# Chit1 (Chitinase) in Rattus norvegicus

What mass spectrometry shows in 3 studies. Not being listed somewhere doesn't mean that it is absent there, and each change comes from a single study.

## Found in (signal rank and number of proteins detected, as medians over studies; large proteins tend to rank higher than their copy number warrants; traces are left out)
- neurointermediate lobe of pituitary — #3200 of 7300 (2 studies, 2900 to 3500)

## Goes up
- lung tissue of rats | 3 h after oleic acid vs before treatment | 6.4x (n=3)
- lung tissue of rats | 6 h after oleic acid vs before treatment | 6x (n=3)